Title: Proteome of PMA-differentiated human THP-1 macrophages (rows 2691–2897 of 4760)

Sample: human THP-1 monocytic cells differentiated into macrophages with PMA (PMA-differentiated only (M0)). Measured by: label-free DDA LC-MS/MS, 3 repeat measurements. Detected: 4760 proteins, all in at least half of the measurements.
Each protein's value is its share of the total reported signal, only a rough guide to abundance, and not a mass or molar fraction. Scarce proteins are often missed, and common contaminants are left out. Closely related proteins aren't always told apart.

{"gene name": "RALA", "accession": "P11233", "protein": "Ras-related protein Ral-A", "share (ppm)": 16}
{"gene name": "MSH6", "accession": "P52701", "protein": "DNA mismatch repair protein Msh6", "share (ppm)": 16}
{"gene name": "SLC2A5", "accession": "P22732", "protein": "Solute carrier family 2, facilitated glucose transporter member 5", "share (ppm)": 16}
{"gene name": "KTI12", "accession": "Q96EK9", "protein": "Protein KTI12 homolog", "share (ppm)": 16}
{"gene name": "QTRT2", "accession": "Q9H974", "protein": "Queuine tRNA-ribosyltransferase accessory subunit 2", "share (ppm)": 16}
{"gene name": "JUND", "accession": "P17535", "protein": "Transcription factor JunD", "share (ppm)": 16}
{"gene name": "GGACT", "accession": "Q9BVM4", "protein": "Gamma-glutamylaminecyclotransferase", "share (ppm)": 16}
{"gene name": "TSSC4", "accession": "Q9Y5U2", "protein": "U5 small nuclear ribonucleoprotein TSSC4", "share (ppm)": 16}
{"gene name": "CUL3", "accession": "Q13618", "protein": "Cullin-3", "share (ppm)": 16}
{"gene name": "EXOSC8", "accession": "Q96B26", "protein": "Exosome complex component RRP43", "share (ppm)": 16}
{"gene name": "KPNA1", "accession": "P52294", "protein": "Importin subunit alpha-5", "share (ppm)": 16}
{"gene name": "ITGAM", "accession": "P11215", "protein": "Integrin alpha-M", "share (ppm)": 16}
{"gene name": "MSL1", "accession": "Q68DK7", "protein": "Male-specific lethal 1 homolog", "share (ppm)": 16}
{"gene name": "DCTN4", "accession": "Q9UJW0", "protein": "Dynactin subunit 4", "share (ppm)": 16}
{"gene name": "PPP4R3A", "accession": "Q6IN85", "protein": "Serine/threonine-protein phosphatase 4 regulatory subunit 3A", "share (ppm)": 16}
{"gene name": "CDK5", "accession": "Q00535", "protein": "Cyclin-dependent kinase 5", "share (ppm)": 16}
{"gene name": "DNAJB6", "accession": "O75190", "protein": "DnaJ homolog subfamily B member 6", "share (ppm)": 16}
{"gene name": "AGK", "accession": "Q53H12", "protein": "Acylglycerol kinase, mitochondrial", "share (ppm)": 16}
{"gene name": "COPS7B", "accession": "Q9H9Q2", "protein": "COP9 signalosome complex subunit 7b", "share (ppm)": 16}
{"gene name": "TMX2", "accession": "Q9Y320", "protein": "Thioredoxin-related transmembrane protein 2", "share (ppm)": 16}
{"gene name": "FRG1", "accession": "Q14331", "protein": "Protein FRG1", "share (ppm)": 16}
{"gene name": "TBCC", "accession": "Q15814", "protein": "Tubulin-specific chaperone C", "share (ppm)": 16}
{"gene name": "UPF2", "accession": "Q9HAU5", "protein": "Regulator of nonsense transcripts 2", "share (ppm)": 16}
{"gene name": "DOK3", "accession": "Q7L591", "protein": "Docking protein 3", "share (ppm)": 16}
{"gene name": "POLR2C", "accession": "P19387", "protein": "DNA-directed RNA polymerase II subunit RPB3", "share (ppm)": 16}
{"gene name": "MRPL40", "accession": "Q9NQ50", "protein": "Large ribosomal subunit protein mL40", "share (ppm)": 16}
{"gene name": "FNBP1", "accession": "Q96RU3", "protein": "Formin-binding protein 1", "share (ppm)": 16}
{"gene name": "VPS18", "accession": "Q9P253", "protein": "Vacuolar protein sorting-associated protein 18 homolog", "share (ppm)": 16}
{"gene name": "CIB1", "accession": "Q99828", "protein": "Calcium and integrin-binding protein 1", "share (ppm)": 16}
{"gene name": "ASF1A", "accession": "Q9Y294", "protein": "Histone chaperone ASF1A", "share (ppm)": 16}
{"gene name": "PLEKHO1", "accession": "Q53GL0", "protein": "Pleckstrin homology domain-containing family O member 1", "share (ppm)": 16}
{"gene name": "MMS19", "accession": "Q96T76", "protein": "MMS19 nucleotide excision repair protein homolog", "share (ppm)": 16}
{"gene name": "SELENOF", "accession": "O60613", "protein": "Selenoprotein F", "share (ppm)": 16}
{"gene name": "LGALS8", "accession": "O00214", "protein": "Galectin-8", "share (ppm)": 16}
{"gene name": "MRPS10", "accession": "P82664", "protein": "Small ribosomal subunit protein uS10m", "share (ppm)": 16}
{"gene name": "PBK", "accession": "Q96KB5", "protein": "Lymphokine-activated killer T-cell-originated protein kinase", "share (ppm)": 16}
{"gene name": "DEGS1", "accession": "O15121", "protein": "Sphingolipid delta(4)-desaturase DES1", "share (ppm)": 16}
{"gene name": "NDRG2", "accession": "Q9UN36", "protein": "Protein NDRG2", "share (ppm)": 16}
{"gene name": "CCDC22", "accession": "O60826", "protein": "Coiled-coil domain-containing protein 22", "share (ppm)": 16}
{"gene name": "CTR9", "accession": "Q6PD62", "protein": "RNA polymerase-associated protein CTR9 homolog", "share (ppm)": 16}
{"gene name": "BRCC3", "accession": "P46736", "protein": "Lys-63-specific deubiquitinase BRCC36", "share (ppm)": 16}
{"gene name": "MRPS9", "accession": "P82933", "protein": "Small ribosomal subunit protein uS9m", "share (ppm)": 16}
{"gene name": "PRKAA1", "accession": "Q13131", "protein": "5'-AMP-activated protein kinase catalytic subunit alpha-1", "share (ppm)": 16}
{"gene name": "NCAPG", "accession": "Q9BPX3", "protein": "Condensin complex subunit 3", "share (ppm)": 15}
{"gene name": "IAH1", "accession": "Q2TAA2", "protein": "Isoamyl acetate-hydrolyzing esterase 1 homolog", "share (ppm)": 15}
{"gene name": "ISY1", "accession": "Q9ULR0", "protein": "Pre-mRNA-splicing factor ISY1 homolog", "share (ppm)": 15}
{"gene name": "NUP58", "accession": "Q9BVL2", "protein": "Nucleoporin p58/p45", "share (ppm)": 15}
{"gene name": "TRIM33", "accession": "Q9UPN9", "protein": "E3 ubiquitin-protein ligase TRIM33", "share (ppm)": 15}
{"gene name": "AAAS", "accession": "Q9NRG9", "protein": "Aladin", "share (ppm)": 15}
{"gene name": "SNF8", "accession": "Q96H20", "protein": "Vacuolar-sorting protein SNF8", "share (ppm)": 15}
{"gene name": "SNX18", "accession": "Q96RF0", "protein": "Sorting nexin-18", "share (ppm)": 15}
{"gene name": "LANCL2", "accession": "Q9NS86", "protein": "LanC-like protein 2", "share (ppm)": 15}
{"gene name": "PNO1", "accession": "Q9NRX1", "protein": "RNA-binding protein PNO1", "share (ppm)": 15}
{"gene name": "EXOSC5", "accession": "Q9NQT4", "protein": "Exosome complex component RRP46", "share (ppm)": 15}
{"gene name": "CWC15", "accession": "Q9P013", "protein": "Spliceosome-associated protein CWC15 homolog", "share (ppm)": 15}
{"gene name": "SP1", "accession": "P08047", "protein": "Transcription factor Sp1", "share (ppm)": 15}
{"gene name": "SEC24B", "accession": "O95487", "protein": "Protein transport protein Sec24B", "share (ppm)": 15}
{"gene name": "RFC3", "accession": "P40938", "protein": "Replication factor C subunit 3", "share (ppm)": 15}
{"gene name": "NUDT14", "accession": "O95848", "protein": "Uridine diphosphate glucose pyrophosphatase NUDT14", "share (ppm)": 15}
{"gene name": "PRCC", "accession": "Q92733", "protein": "Proline-rich protein PRCC", "share (ppm)": 15}
{"gene name": "SLC30A7", "accession": "Q8NEW0", "protein": "Zinc transporter 7", "share (ppm)": 15}
{"gene name": "ARSB", "accession": "P15848", "protein": "Arylsulfatase B", "share (ppm)": 15}
{"gene name": "EMC7", "accession": "Q9NPA0", "protein": "Endoplasmic reticulum membrane protein complex subunit 7", "share (ppm)": 15}
{"gene name": "DCTN6", "accession": "O00399", "protein": "Dynactin subunit 6", "share (ppm)": 15}
{"gene name": "MICOS13", "accession": "Q5XKP0", "protein": "MICOS complex subunit MIC13", "share (ppm)": 15}
{"gene name": "STAG2", "accession": "Q8N3U4", "protein": "Cohesin subunit SA-2", "share (ppm)": 15}
{"gene name": "TBRG4", "accession": "Q969Z0", "protein": "FAST kinase domain-containing protein 4", "share (ppm)": 15}
{"gene name": "INTS4", "accession": "Q96HW7", "protein": "Integrator complex subunit 4", "share (ppm)": 15}
{"gene name": "SCYL2", "accession": "Q6P3W7", "protein": "SCY1-like protein 2", "share (ppm)": 15}
{"gene name": "BMP2K", "accession": "Q9NSY1", "protein": "BMP-2-inducible protein kinase", "share (ppm)": 15}
{"gene name": "STAM", "accession": "Q92783", "protein": "Signal transducing adapter molecule 1", "share (ppm)": 15}
{"gene name": "NSA2", "accession": "O95478", "protein": "Ribosome biogenesis protein NSA2 homolog", "share (ppm)": 15}
{"gene name": "CD33", "accession": "P20138", "protein": "Myeloid cell surface antigen CD33", "share (ppm)": 15}
{"gene name": "ZNF516", "accession": "Q92618", "protein": "Zinc finger protein 516", "share (ppm)": 15}
{"gene name": "STAT2", "accession": "P52630", "protein": "Signal transducer and activator of transcription 2", "share (ppm)": 15}
{"gene name": "SREK1", "accession": "Q8WXA9", "protein": "Splicing regulatory glutamine/lysine-rich protein 1", "share (ppm)": 15}
{"gene name": "THEMIS2", "accession": "Q5TEJ8", "protein": "Protein THEMIS2", "share (ppm)": 15}
{"gene name": "WDR18", "accession": "Q9BV38", "protein": "WD repeat-containing protein 18", "share (ppm)": 15}
{"gene name": "ASMTL", "accession": "O95671", "protein": "Probable bifunctional dTTP/UTP pyrophosphatase/methyltransferase protein", "share (ppm)": 15}
{"gene name": "RER1", "accession": "O15258", "protein": "Protein RER1", "share (ppm)": 15}
{"gene name": "TSC22D1", "accession": "Q15714", "protein": "TSC22 domain family protein 1", "share (ppm)": 15}
{"gene name": "ANKRD22", "accession": "Q5VYY1", "protein": "Ankyrin repeat domain-containing protein 22", "share (ppm)": 15}
{"gene name": "MRPS35", "accession": "P82673", "protein": "Small ribosomal subunit protein mS35", "share (ppm)": 15}
{"gene name": "PSMG2", "accession": "Q969U7", "protein": "Proteasome assembly chaperone 2", "share (ppm)": 15}
{"gene name": "PRPF38A", "accession": "Q8NAV1", "protein": "Pre-mRNA-splicing factor 38A", "share (ppm)": 15}
{"gene name": "SH3RF1", "accession": "Q7Z6J0", "protein": "E3 ubiquitin-protein ligase SH3RF1", "share (ppm)": 15}
{"gene name": "PIGS", "accession": "Q96S52", "protein": "GPI-anchor transamidase component PIGS", "share (ppm)": 15}
{"gene name": "NUDT1", "accession": "P36639", "protein": "Oxidized purine nucleoside triphosphate hydrolase", "share (ppm)": 15}
{"gene name": "PIP4K2C", "accession": "Q8TBX8", "protein": "Phosphatidylinositol 5-phosphate 4-kinase type-2 gamma", "share (ppm)": 15}
{"gene name": "NMD3", "accession": "Q96D46", "protein": "60S ribosomal export protein NMD3", "share (ppm)": 15}
{"gene name": "ASH2L", "accession": "Q9UBL3", "protein": "Set1/Ash2 histone methyltransferase complex subunit ASH2", "share (ppm)": 15}
{"gene name": "FAM83H", "accession": "Q6ZRV2", "protein": "Protein FAM83H", "share (ppm)": 15}
{"gene name": "TRAPPC4", "accession": "Q9Y296", "protein": "Trafficking protein particle complex subunit 4", "share (ppm)": 15}
{"gene name": "AGTRAP", "accession": "Q6RW13", "protein": "Type-1 angiotensin II receptor-associated protein", "share (ppm)": 15}
{"gene name": "EML3", "accession": "Q32P44", "protein": "Echinoderm microtubule-associated protein-like 3", "share (ppm)": 15}
{"gene name": "COMMD4", "accession": "Q9H0A8", "protein": "COMM domain-containing protein 4", "share (ppm)": 15}
{"gene name": "CTNNA1", "accession": "P35221", "protein": "Catenin alpha-1", "share (ppm)": 15}
{"gene name": "PIGK", "accession": "Q92643", "protein": "GPI-anchor transamidase", "share (ppm)": 15}
{"gene name": "CTBP2", "accession": "P56545", "protein": "C-terminal-binding protein 2", "share (ppm)": 15}
{"gene name": "TRAF3IP3", "accession": "Q9Y228", "protein": "TRAF3-interacting JNK-activating modulator", "share (ppm)": 15}
{"gene name": "STUB1", "accession": "Q9UNE7", "protein": "E3 ubiquitin-protein ligase CHIP", "share (ppm)": 15}
{"gene name": "TAF15", "accession": "Q92804", "protein": "TATA-binding protein-associated factor 2N", "share (ppm)": 15}
{"gene name": "TRIP4", "accession": "Q15650", "protein": "Activating signal cointegrator 1", "share (ppm)": 15}
{"gene name": "SCPEP1", "accession": "Q9HB40", "protein": "Retinoid-inducible serine carboxypeptidase", "share (ppm)": 14}
{"gene name": "UBR7", "accession": "Q8N806", "protein": "Putative E3 ubiquitin-protein ligase UBR7", "share (ppm)": 14}
{"gene name": "ARIH1", "accession": "Q9Y4X5", "protein": "E3 ubiquitin-protein ligase ARIH1", "share (ppm)": 14}
{"gene name": "ITPRIP", "accession": "Q8IWB1", "protein": "Inositol 1,4,5-trisphosphate receptor-interacting protein", "share (ppm)": 14}
{"gene name": "STRIP1", "accession": "Q5VSL9", "protein": "Striatin-interacting protein 1", "share (ppm)": 14}
{"gene name": "CSNK1D", "accession": "P48730", "protein": "Casein kinase I isoform delta", "share (ppm)": 14}
{"gene name": "WDR43", "accession": "Q15061", "protein": "WD repeat-containing protein 43", "share (ppm)": 14}
{"gene name": "USP47", "accession": "Q96K76", "protein": "Ubiquitin carboxyl-terminal hydrolase 47", "share (ppm)": 14}
{"gene name": "TACO1", "accession": "Q9BSH4", "protein": "Translational activator of cytochrome c oxidase 1", "share (ppm)": 14}
{"gene name": "AK6", "accession": "Q9Y3D8", "protein": "Adenylate kinase isoenzyme 6", "share (ppm)": 14}
{"gene name": "TIMMDC1", "accession": "Q9NPL8", "protein": "Complex I assembly factor TIMMDC1, mitochondrial", "share (ppm)": 14}
{"gene name": "GIMAP8", "accession": "Q8ND71", "protein": "GTPase IMAP family member 8", "share (ppm)": 14}
{"gene name": "NDUFB3", "accession": "O43676", "protein": "NADH dehydrogenase [ubiquinone] 1 beta subcomplex subunit 3", "share (ppm)": 14}
{"gene name": "CPSF2", "accession": "Q9P2I0", "protein": "Cleavage and polyadenylation specificity factor subunit 2", "share (ppm)": 14}
{"gene name": "MAN2A1", "accession": "Q16706", "protein": "Alpha-mannosidase 2", "share (ppm)": 14}
{"gene name": "GLRX", "accession": "P35754", "protein": "Glutaredoxin-1", "share (ppm)": 14}
{"gene name": "STX6", "accession": "O43752", "protein": "Syntaxin-6", "share (ppm)": 14}
{"gene name": "TLE3", "accession": "Q04726", "protein": "Transducin-like enhancer protein 3", "share (ppm)": 14}
{"gene name": "GNB4", "accession": "Q9HAV0", "protein": "Guanine nucleotide-binding protein subunit beta-4", "share (ppm)": 14}
{"gene name": "MBD3", "accession": "O95983", "protein": "Methyl-CpG-binding domain protein 3", "share (ppm)": 14}
{"gene name": "MVD", "accession": "P53602", "protein": "Diphosphomevalonate decarboxylase", "share (ppm)": 14}
{"gene name": "NDUFA7", "accession": "O95182", "protein": "NADH dehydrogenase [ubiquinone] 1 alpha subcomplex subunit 7", "share (ppm)": 14}
{"gene name": "EXOSC2", "accession": "Q13868", "protein": "Exosome complex component RRP4", "share (ppm)": 14}
{"gene name": "DPM3", "accession": "Q9P2X0", "protein": "Dolichol-phosphate mannosyltransferase subunit 3", "share (ppm)": 14}
{"gene name": "STX5", "accession": "Q13190", "protein": "Syntaxin-5", "share (ppm)": 14}
{"gene name": "GPAT3", "accession": "Q53EU6", "protein": "Glycerol-3-phosphate acyltransferase 3", "share (ppm)": 14}
{"gene name": "CLPP", "accession": "Q16740", "protein": "ATP-dependent Clp protease proteolytic subunit, mitochondrial", "share (ppm)": 14}
{"gene name": "NFU1", "accession": "Q9UMS0", "protein": "NFU1 iron-sulfur cluster scaffold homolog, mitochondrial", "share (ppm)": 14}
{"gene name": "CAPN7", "accession": "Q9Y6W3", "protein": "Calpain-7", "share (ppm)": 14}
{"gene name": "PUDP", "accession": "Q08623", "protein": "Pseudouridine-5'-phosphatase", "share (ppm)": 14}
{"gene name": "COQ5", "accession": "Q5HYK3", "protein": "2-methoxy-6-polyprenyl-1,4-benzoquinol methylase, mitochondrial", "share (ppm)": 14}
{"gene name": "TRIR", "accession": "Q9BQ61", "protein": "Telomerase RNA component interacting RNase", "share (ppm)": 14}
{"gene name": "TLR2", "accession": "O60603", "protein": "Toll-like receptor 2", "share (ppm)": 14}
{"gene name": "SMARCA4", "accession": "P51532", "protein": "SWI/SNF-related matrix-associated actin-dependent regulator of chromatin subfamily A member 4", "share (ppm)": 14}
{"gene name": "MRPS31", "accession": "Q92665", "protein": "Small ribosomal subunit protein mS31", "share (ppm)": 14}
{"gene name": "DBT", "accession": "P11182", "protein": "Lipoamide acyltransferase component of branched-chain alpha-keto acid dehydrogenase complex, mitochondrial", "share (ppm)": 14}
{"gene name": "PPP3R1", "accession": "P63098", "protein": "Calcineurin subunit B type 1", "share (ppm)": 14}
{"gene name": "ZNF622", "accession": "Q969S3", "protein": "Cytoplasmic 60S subunit biogenesis factor ZNF622", "share (ppm)": 14}
{"gene name": "TIMM8B", "accession": "Q9Y5J9", "protein": "Mitochondrial import inner membrane translocase subunit Tim8 B", "share (ppm)": 14}
{"gene name": "NECTIN2", "accession": "Q92692", "protein": "Nectin-2", "share (ppm)": 14}
{"gene name": "POLE3", "accession": "Q9NRF9", "protein": "DNA polymerase epsilon subunit 3", "share (ppm)": 14}
{"gene name": "CARS2", "accession": "Q9HA77", "protein": "Probable cysteine--tRNA ligase, mitochondrial", "share (ppm)": 14}
{"gene name": "CCDC43", "accession": "Q96MW1", "protein": "Coiled-coil domain-containing protein 43", "share (ppm)": 14}
{"gene name": "NDUFC2", "accession": "O95298", "protein": "NADH dehydrogenase [ubiquinone] 1 subunit C2", "share (ppm)": 14}
{"gene name": "RPTOR", "accession": "Q8N122", "protein": "Regulatory-associated protein of mTOR", "share (ppm)": 14}
{"gene name": "RAB4B", "accession": "P61018", "protein": "Ras-related protein Rab-4B", "share (ppm)": 14}
{"gene name": "USP19", "accession": "O94966", "protein": "Ubiquitin carboxyl-terminal hydrolase 19", "share (ppm)": 14}
{"gene name": "HIBADH", "accession": "P31937", "protein": "3-hydroxyisobutyrate dehydrogenase, mitochondrial", "share (ppm)": 14}
{"gene name": "EI24", "accession": "O14681", "protein": "Etoposide-induced protein 2.4 homolog", "share (ppm)": 14}
{"gene name": "SRP19", "accession": "P09132", "protein": "Signal recognition particle 19 kDa protein", "share (ppm)": 14}
{"gene name": "CCZ1B", "accession": "P86790", "protein": "Vacuolar fusion protein CCZ1 homolog B", "share (ppm)": 14}
{"gene name": "TRAPPC5", "accession": "Q8IUR0", "protein": "Trafficking protein particle complex subunit 5", "share (ppm)": 14}
{"gene name": "SURF6", "accession": "O75683", "protein": "Surfeit locus protein 6", "share (ppm)": 14}
{"gene name": "DBN1", "accession": "Q16643", "protein": "Drebrin", "share (ppm)": 14}
{"gene name": "MLKL", "accession": "Q8NB16", "protein": "Mixed lineage kinase domain-like protein", "share (ppm)": 14}
{"gene name": "WDR91", "accession": "A4D1P6", "protein": "WD repeat-containing protein 91", "share (ppm)": 14}
{"gene name": "HIBCH", "accession": "Q6NVY1", "protein": "3-hydroxyisobutyryl-CoA hydrolase, mitochondrial", "share (ppm)": 14}
{"gene name": "RDH13", "accession": "Q8NBN7", "protein": "Retinol dehydrogenase 13", "share (ppm)": 14}
{"gene name": "GBA1", "accession": "P04062", "protein": "Lysosomal acid glucosylceramidase", "share (ppm)": 14}
{"gene name": "PIR", "accession": "O00625", "protein": "Pirin", "share (ppm)": 14}
{"gene name": "VPS37A", "accession": "Q8NEZ2", "protein": "Vacuolar protein sorting-associated protein 37A", "share (ppm)": 14}
{"gene name": "CD9", "accession": "P21926", "protein": "CD9 antigen", "share (ppm)": 14}
{"gene name": "FNDC3A", "accession": "Q9Y2H6", "protein": "Fibronectin type-III domain-containing protein 3A", "share (ppm)": 14}
{"gene name": "ITPA", "accession": "Q9BY32", "protein": "Inosine triphosphate pyrophosphatase", "share (ppm)": 13}
{"gene name": "TMEM30A", "accession": "Q9NV96", "protein": "Cell cycle control protein 50A", "share (ppm)": 13}
{"gene name": "MBOAT7", "accession": "Q96N66", "protein": "Membrane-bound acylglycerophosphatidylinositol O-acyltransferase MBOAT7", "share (ppm)": 13}
{"gene name": "IL18", "accession": "Q14116", "protein": "Interleukin-18", "share (ppm)": 13}
{"gene name": "CCDC50", "accession": "Q8IVM0", "protein": "Coiled-coil domain-containing protein 50", "share (ppm)": 13}
{"gene name": "BRD4", "accession": "O60885", "protein": "Bromodomain-containing protein 4", "share (ppm)": 13}
{"gene name": "SYNE3", "accession": "Q6ZMZ3", "protein": "Nesprin-3", "share (ppm)": 13}
{"gene name": "RBPJ", "accession": "Q06330", "protein": "Recombining binding protein suppressor of hairless", "share (ppm)": 13}
{"gene name": "COX7C", "accession": "P15954", "protein": "Cytochrome c oxidase subunit 7C, mitochondrial", "share (ppm)": 13}
{"gene name": "UQCRFS1P1", "accession": "P0C7P4", "protein": "Putative cytochrome b-c1 complex subunit Rieske-like protein 1", "share (ppm)": 13}
{"gene name": "MRPL16", "accession": "Q9NX20", "protein": "Large ribosomal subunit protein uL16m", "share (ppm)": 13}
{"gene name": "ADAM9", "accession": "Q13443", "protein": "Disintegrin and metalloproteinase domain-containing protein 9", "share (ppm)": 13}
{"gene name": "NVL", "accession": "O15381", "protein": "Nuclear valosin-containing protein-like", "share (ppm)": 13}
{"gene name": "RABGEF1", "accession": "Q9UJ41", "protein": "Rab5 GDP/GTP exchange factor", "share (ppm)": 13}
{"gene name": "EMG1", "accession": "Q92979", "protein": "Ribosomal RNA small subunit methyltransferase NEP1", "share (ppm)": 13}
{"gene name": "SSH3", "accession": "Q8TE77", "protein": "Protein phosphatase Slingshot homolog 3", "share (ppm)": 13}
{"gene name": "APOBEC3C", "accession": "Q9NRW3", "protein": "DNA dC->dU-editing enzyme APOBEC-3C", "share (ppm)": 13}
{"gene name": "EMC4", "accession": "Q5J8M3", "protein": "ER membrane protein complex subunit 4", "share (ppm)": 13}
{"gene name": "SIRT2", "accession": "Q8IXJ6", "protein": "NAD-dependent protein deacetylase sirtuin-2", "share (ppm)": 13}
{"gene name": "PAPSS2", "accession": "O95340", "protein": "Bifunctional 3'-phosphoadenosine 5'-phosphosulfate synthase 2", "share (ppm)": 13}
{"gene name": "TRMT1", "accession": "Q9NXH9", "protein": "tRNA (guanine(26)-N(2))-dimethyltransferase", "share (ppm)": 13}
{"gene name": "NYNRIN", "accession": "Q9P2P1", "protein": "Protein NYNRIN", "share (ppm)": 13}
{"gene name": "ASCC2", "accession": "Q9H1I8", "protein": "Activating signal cointegrator 1 complex subunit 2", "share (ppm)": 13}
{"gene name": "MRPS24", "accession": "Q96EL2", "protein": "Small ribosomal subunit protein uS3m", "share (ppm)": 13}
{"gene name": "PXK", "accession": "Q7Z7A4", "protein": "PX domain-containing protein kinase-like protein", "share (ppm)": 13}
{"gene name": "DYNLT1", "accession": "P63172", "protein": "Dynein light chain Tctex-type 1", "share (ppm)": 13}
{"gene name": "TOE1", "accession": "Q96GM8", "protein": "Target of EGR1 protein 1", "share (ppm)": 13}
{"gene name": "TRIM56", "accession": "Q9BRZ2", "protein": "E3 ubiquitin-protein ligase TRIM56", "share (ppm)": 13}
{"gene name": "UBAP2", "accession": "Q5T6F2", "protein": "Ubiquitin-associated protein 2", "share (ppm)": 13}
{"gene name": "WDR3", "accession": "Q9UNX4", "protein": "WD repeat-containing protein 3", "share (ppm)": 13}
{"gene name": "CLPTM1", "accession": "O96005", "protein": "Putative lipid scramblase CLPTM1", "share (ppm)": 13}
{"gene name": "CYB5R1", "accession": "Q9UHQ9", "protein": "NADH-cytochrome b5 reductase 1", "share (ppm)": 13}
{"gene name": "CELF1", "accession": "Q92879", "protein": "CUGBP Elav-like family member 1", "share (ppm)": 13}
{"gene name": "TIMP3", "accession": "P35625", "protein": "Metalloproteinase inhibitor 3", "share (ppm)": 13}
{"gene name": "CD68", "accession": "P34810", "protein": "Macrosialin", "share (ppm)": 13}
{"gene name": "NDUFA11", "accession": "Q86Y39", "protein": "NADH dehydrogenase [ubiquinone] 1 alpha subcomplex subunit 11", "share (ppm)": 13}
{"gene name": "PCCB", "accession": "P05166", "protein": "Propionyl-CoA carboxylase beta chain, mitochondrial", "share (ppm)": 13}
{"gene name": "HEXIM1", "accession": "O94992", "protein": "Protein HEXIM1", "share (ppm)": 13}
{"gene name": "RFC5", "accession": "P40937", "protein": "Replication factor C subunit 5", "share (ppm)": 13}
{"gene name": "CCDC134", "accession": "Q9H6E4", "protein": "Coiled-coil domain-containing protein 134", "share (ppm)": 13}
{"gene name": "DHX36", "accession": "Q9H2U1", "protein": "ATP-dependent DNA/RNA helicase DHX36", "share (ppm)": 13}